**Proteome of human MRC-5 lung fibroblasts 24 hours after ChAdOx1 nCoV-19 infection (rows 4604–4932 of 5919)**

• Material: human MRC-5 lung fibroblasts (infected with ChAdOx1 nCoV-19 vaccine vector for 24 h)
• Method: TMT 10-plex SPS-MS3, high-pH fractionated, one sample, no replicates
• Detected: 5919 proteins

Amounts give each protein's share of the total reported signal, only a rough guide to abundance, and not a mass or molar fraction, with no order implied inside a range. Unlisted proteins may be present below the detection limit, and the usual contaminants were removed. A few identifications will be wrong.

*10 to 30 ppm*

| gene name | description |
| --- | --- |
| ABCA1 | Phospholipid-transporting ATPase ABCA1 |
| ABCA13 | ATP-binding cassette sub-family A member 13 |
| ABHD17B | Alpha/beta hydrolase domain-containing protein 17B |
| ABHD4 | (Lyso)-N-acylphosphatidylethanolamine lipase |
| ADAM15 | Disintegrin and metalloproteinase domain-containing protein 15 |
| ADAM23 | Disintegrin and metalloproteinase domain-containing protein 23 |
| ADAMTS5 | A disintegrin and metalloproteinase with thrombospondin motifs 5 |
| AGFG2 | Arf-GAP domain and FG repeat-containing protein 2 |
| AGO3 | Protein argonaute-3 |
| AIFM2 | Ferroptosis suppressor protein 1 |
| AMZ2 | Archaemetzincin-2 |
| ANGEL2 | Protein angel homolog 2 |
| AP4S1 | AP-4 complex subunit sigma-1 |
| ARL15 | ADP-ribosylation factor-like protein 15 |
| ARL2 | ADP-ribosylation factor-like protein 2 |
| ARMC10 | Armadillo repeat-containing protein 10 |
| ATG13 | Autophagy-related protein 13 |
| ATPAF2 | ATP synthase mitochondrial F1 complex assembly factor 2 |
| ATXN7L1 | Ataxin-7-like protein 1 |
| B3GLCT | Beta-1,3-glucosyltransferase |
| B3GNT9 | UDP-GlcNAc:betaGal beta-1,3-N-acetylglucosaminyltransferase 9 |
| B4GALT4 | Beta-1,4-galactosyltransferase 4 |
| B4GAT1 | Beta-1,4-glucuronyltransferase 1 |
| BCKDK | Branched-chain alpha-ketoacid dehydrogenase kinase |
| BET1 | BET1 homolog |
| BET1L | BET1-like protein |
| BLOC1S1 | Biogenesis of lysosome-related organelles complex 1 subunit 1 |
| BNIP3L | BCL2/adenovirus E1B 19 kDa protein-interacting protein 3-like |
| BORCS6 | BLOC-1-related complex subunit 6 |
| BRAT1 | Integrator complex assembly factor BRAT1 |
| BRD3 | Bromodomain-containing protein 3 |
| C1orf43 | Protein C1orf43 |
| C1orf52 | UPF0690 protein C1orf52 |
| C2CD2 | C2 domain-containing protein 2 |
| C2orf49 | Ashwin |
| C6orf89 | Bombesin receptor-activated protein C6orf89 |
| CARMIL1 | F-actin-uncapping protein LRRC16A |
| CCDC38 | Coiled-coil domain-containing protein 38 |
| CCDC71L | Coiled-coil domain-containing protein 71L |
| CD320 | CD320 antigen |
| CDK1 | Cyclin-dependent kinase 1 |
| CDKN2AIPNL | CDKN2AIP N-terminal-like protein |
| CEP152 | Centrosomal protein of 152 kDa |
| CEP55 | Centrosomal protein of 55 kDa |
| CFAP36 | Cilia- and flagella-associated protein 36 |
| CHST14 | Carbohydrate sulfotransferase 14 |
| CHURC1 | Protein Churchill |
| COA7 | Cytochrome c oxidase assembly factor 7 |
| COL2A1 | Collagen alpha-1(II) chain |
| COQ6 | Ubiquinone biosynthesis monooxygenase COQ6, mitochondrial |
| COQ9 | Ubiquinone biosynthesis protein COQ9, mitochondrial |
| CPNE2 | Copine-2 |
| CREB1 | Cyclic AMP-responsive element-binding protein 1 |
| CROCC | Rootletin |
| CTBS | Di-N-acetylchitobiase |
| CTC1 | CST complex subunit CTC1 |
| CTNNA3 | Catenin alpha-3 |
| CWC22 | Pre-mRNA-splicing factor CWC22 homolog |
| CWC27 | Spliceosome-associated protein CWC27 homolog |
| CWF19L1 | CWF19-like protein 1 |
| CYRIA | CYFIP-related Rac1 interactor A |
| DCUN1D2 | DCN1-like protein 2 |
| DCUN1D4 | DCN1-like protein 4 |
| DDX10 | Probable ATP-dependent RNA helicase DDX10 |
| DEF8 | Differentially expressed in FDCP 8 homolog |
| DGKZ | Diacylglycerol kinase zeta |
| DGUOK | Deoxyguanosine kinase, mitochondrial |
| DKK1 | Dickkopf-related protein 1 |
| DLGAP5 | Disks large-associated protein 5 |
| DNAJC15 | DnaJ homolog subfamily C member 15 |
| DNAJC17 | DnaJ homolog subfamily C member 17 |
| DNAJC25 | DnaJ homolog subfamily C member 25 |
| DOP1B | Protein DOP1B |
| DPH1 | 2-(3-amino-3-carboxypropyl)histidine synthase subunit 1 |
| DPH5 | Diphthine methyl ester synthase |
| DST | Dystonin |
| DVL1 | Segment polarity protein dishevelled homolog DVL-1 |
| DYM | Dymeclin |
| EDEM2 | ER degradation-enhancing alpha-mannosidase-like protein 2 |
| EIF1AY | Eukaryotic translation initiation factor 1A, Y-chromosomal |
| EIF4EBP2 | Eukaryotic translation initiation factor 4E-binding protein 2 |
| ELF1 | ETS-related transcription factor Elf-1 |
| EMC6 | ER membrane protein complex subunit 6 |
| ENGASE | Cytosolic endo-beta-N-acetylglucosaminidase |
| EPB41 | Protein 4.1 |
| ERC2 | ERC protein 2 |
| ERCC4 | DNA repair endonuclease XPF |
| ESF1 | ESF1 homolog |
| EVC2 | Limbin |
| EXOSC1 | Exosome complex component CSL4 |
| EXOSC3 | Exosome complex component RRP40 |
| FABP3 | Fatty acid-binding protein, heart |
| FAM168A | Protein FAM168A |
| FAM234A | Protein FAM234A |
| FAM89B | Leucine repeat adapter protein 25 |
| FARP2 | FERM, ARHGEF and pleckstrin domain-containing protein 2 |
| FARS2 | Phenylalanine--tRNA ligase, mitochondrial |
| FAT3 | Protocadherin Fat 3 |
| FBLN1 | Fibulin-1 |
| FBXO21 | F-box only protein 21 |
| FBXO38 | F-box only protein 38 |
| FBXO4 | F-box only protein 4 |
| FBXW5 | F-box/WD repeat-containing protein 5 |
| FGD1 | FYVE, RhoGEF and PH domain-containing protein 1 |
| FITM2 | Acyl-coenzyme A diphosphatase FITM2 |
| FKBPL | FK506-binding protein-like |
| FNBP4 | Formin-binding protein 4 |
| FOXF2 | Forkhead box protein F2 |
| FOXO3 | Forkhead box protein O3 |
| FRMD8 | FERM domain-containing protein 8 |
| FSD1 | Fibronectin type III and SPRY domain-containing protein 1 |
| GATB | Glutamyl-tRNA(Gln) amidotransferase subunit B, mitochondrial |
| GDAP2 | Ganglioside-induced differentiation-associated protein 2 |
| GDF15 | Growth/differentiation factor 15 |
| GJA1 | Gap junction alpha-1 protein |
| GLE1 | mRNA export factor GLE1 |
| GNAI1 | Guanine nucleotide-binding protein G(i) subunit alpha-1 |
| GNPTG | N-acetylglucosamine-1-phosphotransferase subunit gamma |
| GOLGA7 | Golgin subfamily A member 7 |
| GRAMD2B | GRAM domain-containing protein 2B |
| GTF2H1 | General transcription factor IIH subunit 1 |
| GTF3C5 | General transcription factor 3C polypeptide 5 |
| H1-1 | Histone H1.1 |
| HABP2 | Factor VII-activating protease |
| HACE1 | E3 ubiquitin-protein ligase HACE1 |
| HDDC3 | Guanosine-3',5'-bis(diphosphate) 3'-pyrophosphohydrolase MESH1 |
| HEATR6 | HEAT repeat-containing protein 6 |
| HGH1 | Protein HGH1 homolog |
| HGSNAT | Heparan-alpha-glucosaminide N-acetyltransferase |
| IBA57 | Iron-sulfur cluster assembly factor IBA57, mitochondrial |
| IDI2 | Isopentenyl-diphosphate delta-isomerase 2 |
| IGF1R | Insulin-like growth factor 1 receptor |
| INMT | Indolethylamine N-methyltransferase |
| INTS12 | Integrator complex subunit 12 |
| ITPRIPL2 | Inositol 1,4,5-trisphosphate receptor-interacting protein-like 2 |
| KATNB1 | Katanin p80 WD40 repeat-containing subunit B1 |
| KCTD9 | BTB/POZ domain-containing protein KCTD9 |
| KIAA1191 | Putative monooxygenase p33MONOX |
| KIAA1217 | Sickle tail protein homolog |
| KIF11 | Kinesin-like protein KIF11 |
| KIF15 | Kinesin-like protein KIF15 |
| KIF16B | Kinesin-like protein KIF16B |
| KIF23 | Kinesin-like protein KIF23 |
| KMT2A | Histone-lysine N-methyltransferase 2A |
| KNTC1 | Kinetochore-associated protein 1 |
| LENG8 | Leukocyte receptor cluster member 8 |
| LHPP | Phospholysine phosphohistidine inorganic pyrophosphate phosphatase |
| LIX1L | LIX1-like protein |
| LPCAT2 | Lysophosphatidylcholine acyltransferase 2 |
| LPIN2 | Phosphatidate phosphatase LPIN2 |
| LRRC1 | Leucine-rich repeat-containing protein 1 |
| LRRC20 | Leucine-rich repeat-containing protein 20 |
| LSM7 | U6 snRNA-associated Sm-like protein LSm7 |
| LYSMD3 | LysM and putative peptidoglycan-binding domain-containing protein 3 |
| LZTR1 | Leucine-zipper-like transcriptional regulator 1 |
| MAP2K5 | Dual specificity mitogen-activated protein kinase kinase 5 |
| MAP3K6 | Mitogen-activated protein kinase kinase kinase 6 |
| MBLAC2 | Acyl-coenzyme A thioesterase MBLAC2 |
| MCC | Colorectal mutant cancer protein |
| MEGF9 | Multiple epidermal growth factor-like domains protein 9 |
| MEST | Mesoderm-specific transcript homolog protein |
| METTL14 | N(6)-adenosine-methyltransferase non-catalytic subunit METTL14 |
| MFSD5 | Molybdate-anion transporter |
| MLF2 | Myeloid leukemia factor 2 |
| MMAA | Methylmalonic aciduria type A protein, mitochondrial |
| MPRIP | Myosin phosphatase Rho-interacting protein |
| MRAS | Ras-related protein M-Ras |
| MRM1 | rRNA methyltransferase 1, mitochondrial |
| MRPL50 | Large ribosomal subunit protein mL50 |
| MSH3 | DNA mismatch repair protein Msh3 |
| MT-ATP8 | ATP synthase F(0) complex subunit 8 |
| MTG1 | Mitochondrial ribosome-associated GTPase 1 |
| MTM1 | Myotubularin |
| MUL1 | Mitochondrial ubiquitin ligase activator of NFKB 1 |
| NAPRT | Nicotinate phosphoribosyltransferase |
| NBEA | Neurobeachin |
| NCBP2 | Nuclear cap-binding protein subunit 2 |
| NCBP2AS2 | Protein NCBP2AS2 |
| NCK2 | Cytoplasmic protein NCK2 |
| NCOA2 | Nuclear receptor coactivator 2 |
| NDN | Necdin |
| NEK3 | Serine/threonine-protein kinase Nek3 |
| NGDN | Neuroguidin |
| NIPBL | Nipped-B-like protein |
| NLRP1 | NACHT, LRR and PYD domains-containing protein 1 |
| NME3 | Nucleoside diphosphate kinase 3 |
| NOL10 | Nucleolar protein 10 |
| NOL7 | U3 small nucleolar RNA-associated protein NOL7 |
| NOL8 | Nucleolar protein 8 |
| NOTCH1 | Neurogenic locus notch homolog protein 1 |
| NRIP1 | Nuclear receptor-interacting protein 1 |
| NSUN5 | 28S rRNA (cytosine-C(5))-methyltransferase |
| NUDCD2 | NudC domain-containing protein 2 |
| NUDT16L1 | Tudor-interacting repair regulator protein |
| OGFOD2 | 2-oxoglutarate and iron-dependent oxygenase domain-containing protein 2 |
| OSBPL11 | Oxysterol-binding protein-related protein 11 |
| OSCP1 | Protein OSCP1 |
| PBK | Lymphokine-activated killer T-cell-originated protein kinase |
| PDF | Peptide deformylase, mitochondrial |
| PDLIM3 | PDZ and LIM domain protein 3 |
| PDSS2 | All trans-polyprenyl-diphosphate synthase PDSS2 |
| PHF2 | Lysine-specific demethylase PHF2 |
| PHRF1 | PHD and RING finger domain-containing protein 1 |
| PIK3IP1 | Phosphoinositide-3-kinase-interacting protein 1 |
| PIP5K1C | Phosphatidylinositol 4-phosphate 5-kinase type-1 gamma |
| PISD | Phosphatidylserine decarboxylase proenzyme, mitochondrial |
| PITPNM1 | Membrane-associated phosphatidylinositol transfer protein 1 |
| PIWIL1 | Piwi-like protein 1 |
| PLEKHA4 | Pleckstrin homology domain-containing family A member 4 |
| PLEKHH2 | Pleckstrin homology domain-containing family H member 2 |
| POLR2F | DNA-directed RNA polymerases I, II, and III subunit RPABC2 |
| POLR3C | DNA-directed RNA polymerase III subunit RPC3 |
| POMGNT1 | Protein O-linked-mannose beta-1,2-N-acetylglucosaminyltransferase 1 |
| PPCDC | Phosphopantothenoylcysteine decarboxylase |
| PRMT7 | Protein arginine N-methyltransferase 7 |
| PRRG1 | Transmembrane gamma-carboxyglutamic acid protein 1 |
| PRRX1 | Paired mesoderm homeobox protein 1 |
| PTPMT1 | Phosphatidylglycerophosphatase and protein-tyrosine phosphatase 1 |
| PTPN18 | Tyrosine-protein phosphatase non-receptor type 18 |
| PTPN21 | Tyrosine-protein phosphatase non-receptor type 21 |
| PYGM | Glycogen phosphorylase, muscle form |
| QTRT2 | Queuine tRNA-ribosyltransferase accessory subunit 2 |
| RAB30 | Ras-related protein Rab-30 |
| RAB31 | Ras-related protein Rab-31 |
| RAB3A | Ras-related protein Rab-3A |
| RAB6C | Ras-related protein Rab-6C |
| RAB7B | Ras-related protein Rab-7b |
| RABIF | Guanine nucleotide exchange factor MSS4 |
| RBX1 | E3 ubiquitin-protein ligase RBX1 |
| RCOR1 | REST corepressor 1 |
| RELL1 | RELT-like protein 1 |
| RFTN2 | Raftlin-2 |
| RGL2 | Ral guanine nucleotide dissociation stimulator-like 2 |
| RMC1 | Regulator of MON1-CCZ1 complex |
| RNASEL | 2-5A-dependent ribonuclease |
| RNF113A | E3 ubiquitin-protein ligase RNF113A |
| RNF167 | E3 ubiquitin-protein ligase RNF167 |
| RNPS1 | RNA-binding protein with serine-rich domain 1 |
| RPUSD2 | Pseudouridylate synthase RPUSD2 |
| RRP15 | RRP15-like protein |
| RTN1 | Reticulon-1 |
| RTN2 | Reticulon-2 |
| RYR1 | Ryanodine receptor 1 |
| SDC4 | Syndecan-4 |
| SELENON | Selenoprotein N |
| SEPHS2 | Selenide, water dikinase 2 |
| SFSWAP | Splicing factor, suppressor of white-apricot homolog |
| SFT2D3 | Vesicle transport protein SFT2C |
| SH3BP2 | SH3 domain-binding protein 2 |
| SIGMAR1 | Sigma non-opioid intracellular receptor 1 |
| SIRT3 | NAD-dependent protein deacetylase sirtuin-3, mitochondrial |
| SLC12A9 | Solute carrier family 12 member 9 |
| SLC16A7 | Monocarboxylate transporter 2 |
| SLC22A9 | Organic anion transporter 7 |
| SLC25A17 | Peroxisomal membrane protein PMP34 |
| SLC25A25 | Mitochondrial adenyl nucleotide antiporter SLC25A25 |
| SLC30A5 | Proton-coupled zinc antiporter SLC30A5 |
| SLC7A14 | Solute carrier family 7 member 14 |
| SMAD2 | Mothers against decapentaplegic homolog 2 |
| SMG5 | Nonsense-mediated mRNA decay factor SMG5 |
| SMIM15 | Small integral membrane protein 15 |
| SNCB | Beta-synuclein |
| SP1 | Transcription factor Sp1 |
| SPATA18 | Mitochondria-eating protein |
| SPIN1 | Spindlin-1 |
| SPOUT1 | 28S rRNA (uridine-N(3))-methyltransferase |
| SPTB | Spectrin beta chain, erythrocytic |
| SRBD1 | S1 RNA-binding domain-containing protein 1 |
| SRD5A3 | Polyprenal reductase |
| SRFBP1 | Serum response factor-binding protein 1 |
| STK11 | Serine/threonine-protein kinase STK11 |
| STK17B | Serine/threonine-protein kinase 17B |
| STMP1 | Short transmembrane mitochondrial protein 1 |
| SUFU | Suppressor of fused homolog |
| SYNE3 | Nesprin-3 |
| TBC1D4 | TBC1 domain family member 4 |
| TCEAL9 | Transcription elongation factor A protein-like 9 |
| TEAD1 | Transcriptional enhancer factor TEF-1 |
| TEK | Angiopoietin-1 receptor |
| TERF2IP | Telomeric repeat-binding factor 2-interacting protein 1 |
| TGFB2 | Transforming growth factor beta-2 proprotein |
| TIMM29 | Mitochondrial import inner membrane translocase subunit Tim29 |
| TMEM11 | Transmembrane protein 11, mitochondrial |
| TMEM135 | Transmembrane protein 135 |
| TMEM147 | BOS complex subunit TMEM147 |
| TMEM176A | Transmembrane protein 176A |
| TMEM201 | Transmembrane protein 201 |
| TMEM50A | Transmembrane protein 50A |
| TMEM70 | Transmembrane protein 70, mitochondrial |
| TNFAIP8 | Tumor necrosis factor alpha-induced protein 8 |
| TPPP3 | Tubulin polymerization-promoting protein family member 3 |
| TPRG1L | Tumor protein p63-regulated gene 1-like protein |
| TRAF2 | TNF receptor-associated factor 2 |
| TRAF3 | TNF receptor-associated factor 3 |
| TRIM68 | E3 ubiquitin-protein ligase TRIM68 |
| TRMT1 | tRNA (guanine(26)-N(2))-dimethyltransferase |
| TRMT11 | tRNA (guanine(10)-N(2))-methyltransferase TRMT11 |
| TRMT112 | Multifunctional methyltransferase subunit TRM112-like protein |
| TRMT6 | tRNA (adenine(58)-N(1))-methyltransferase non-catalytic subunit TRM6 |
| TSC22D3 | TSC22 domain family protein 3 |
| TSPAN31 | Tetraspanin-31 |
| TSPYL5 | Testis-specific Y-encoded-like protein 5 |
| TTC7B | Tetratricopeptide repeat protein 7B |
| TUBGCP4 | Gamma-tubulin complex component 4 |
| TUSC3 | Dolichyl-diphosphooligosaccharide--protein glycosyltransferase subunit TUSC3 |
| UBE2B | Ubiquitin-conjugating enzyme E2 B |
| UBE2D4 | Ubiquitin-conjugating enzyme E2 D4 |
| UBE2G2 | Ubiquitin-conjugating enzyme E2 G2 |
| UGCG | Ceramide glucosyltransferase |
| URB1 | Nucleolar pre-ribosomal-associated protein 1 |
| URGCP | Up-regulator of cell proliferation |
| USP22 | Ubiquitin carboxyl-terminal hydrolase 22 |
| USP27X | Ubiquitin carboxyl-terminal hydrolase 27 |
| USP33 | Ubiquitin carboxyl-terminal hydrolase 33 |
| UVRAG | UV radiation resistance-associated gene protein |
| UXS1 | UDP-glucuronic acid decarboxylase 1 |
| VEGFC | Vascular endothelial growth factor C |
| VMA21 | Vacuolar ATPase assembly integral membrane protein VMA21 |
| WBP4 | WW domain-binding protein 4 |
| WDR91 | WD repeat-containing protein 91 |
| WRNIP1 | ATPase WRNIP1 |
| XYLT2 | Xylosyltransferase 2 |
| YBEY | Endoribonuclease YbeY |
| ZBTB38 | Zinc finger and BTB domain-containing protein 38 |
| ZFAND6 | AN1-type zinc finger protein 6 |
| ZNF277 | Zinc finger protein 277 |
| ZNF605 | Zinc finger protein 605 |
| ZNF618 | Zinc finger protein 618 |
| ZNF800 | Zinc finger protein 800 |